## Proteins co-purifying with GFP-tagged HAPSTR1-ΔA96 versus GFP alone in TAK-243-treated human RPE1 p53-null cells

Human RPE1 cells lacking p53 expressed, from a doxycycline-inducible promoter, either eGFP alone or eGFP fused to HAPSTR1-ΔA96. This HAPSTR1 variant lacks alanine 96 and was designed to lose binding to the HECT E3 ligase HUWE1. Cells were treated with 0.5 µM TAK-243, an inhibitor of the ubiquitin-activating E1 enzyme UBA1, for 17 hours before anti-GFP pull-down.

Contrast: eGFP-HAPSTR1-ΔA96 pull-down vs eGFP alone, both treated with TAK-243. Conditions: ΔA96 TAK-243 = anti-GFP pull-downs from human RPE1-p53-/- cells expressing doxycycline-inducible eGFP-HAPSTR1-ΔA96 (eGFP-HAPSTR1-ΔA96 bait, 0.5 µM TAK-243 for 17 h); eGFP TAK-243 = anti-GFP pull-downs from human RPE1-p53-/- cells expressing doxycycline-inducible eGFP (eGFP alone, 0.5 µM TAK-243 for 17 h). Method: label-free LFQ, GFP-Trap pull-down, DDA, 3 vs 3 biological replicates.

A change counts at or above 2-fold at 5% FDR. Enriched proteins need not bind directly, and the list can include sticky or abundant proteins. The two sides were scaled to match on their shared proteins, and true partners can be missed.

Of 1006 proteins tested, 1 was enriched.

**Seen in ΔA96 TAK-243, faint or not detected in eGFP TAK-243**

| symbol | replicates detected |
| --- | --- |
| HAPSTR1 | 3/3 |

Even under E1 inhibition, HUWE1 is not among the proteins enriched with the ΔA96 mutant, consistent with the interaction depending on this region of HAPSTR1. The bait itself is detected only in the mutant pull-downs.